# Pgap4 GPI-N-acetylgalactosamine transferase PGAP4 in Mus musculus

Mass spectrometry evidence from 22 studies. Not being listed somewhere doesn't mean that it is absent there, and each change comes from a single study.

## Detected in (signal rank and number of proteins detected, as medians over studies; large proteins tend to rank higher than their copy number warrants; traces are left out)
astrocytes [no. 2900 of 6200 (1 study)]
primary neurons [no. 3900 of 9200 (1 study)]
dorsal root ganglion [no. 4000 of 8800 (2 studies, 2700 to 5300)]
gastric epithelial cells [no. 3000 of 4400 (1 study)]
brain [no. 4000 of 7700 (2 studies, 2300 to 5700)]
spinal cord stem cell cultures [no. 3300 of 4900 (1 study)]
colon epithelium (Mus musculus with Citrobacter rodentium) [no. 3900 of 6300 (1 study)]
cortical neurons [no. 3900 of 6500 (2 studies, 3200 to 4600)]
MIN6 cells [no. 4500 of 8300 (1 study)]
cardiac outflow tract [no. 4000 of 6200 (1 study)]
stomach [no. 4500 of 7100 (1 study)]
pancreatic islets [no. 5000 of 8500 (2 studies, 4800 to 5100)]
hippocampal neurons [no. 4900 of 8000 (1 study)]
colon epithelial cells [no. 4800 of 7300 (2 studies, 4200 to 5400)]

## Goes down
brain of C57BL/6J mice; 4 weeks vs 1 week of age: 4.6× (n=9)
EpCAM+ colonic epithelial cells sorted from distal colon of C57BL/6 mice; wild-type C. rodentium-attached cells (6 dpi) vs uninfected: 1.7× (n=3)
EpCAM+ colonic epithelial cells sorted from distal colon of C57BL/6 mice; CRM12 C. rodentium-attached cells (6 dpi) vs uninfected: 1.7× (n=3)
intestinal epithelial cells isolated from the colon of mice; wild-type Citrobacter rodentium infection vs uninfected: 1.4× (n=2)
right ventricle of male C57BL/6J mice; old (20 months) vs young (3 months): 1.8× (n=5)

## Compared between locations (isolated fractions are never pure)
Mus musculus; brain capillary fraction vs whole brain lysate: 1.6× lower (n=4)